# IGSF1, Immunoglobulin superfamily member 1 in Macaca fascicularis

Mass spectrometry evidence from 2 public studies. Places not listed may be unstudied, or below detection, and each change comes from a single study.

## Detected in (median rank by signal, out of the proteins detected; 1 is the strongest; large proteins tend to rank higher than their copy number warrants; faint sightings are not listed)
* spinal cord [rank 2600 of 5200 (1 study)]
* cerebral cortex [rank 2700 of 5300 (1 study)]

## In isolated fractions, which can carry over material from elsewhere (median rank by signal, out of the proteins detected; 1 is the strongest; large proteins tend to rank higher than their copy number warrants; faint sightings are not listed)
* cerebral cortex, synaptosomes [rank 1900 of 7900 (1 study)]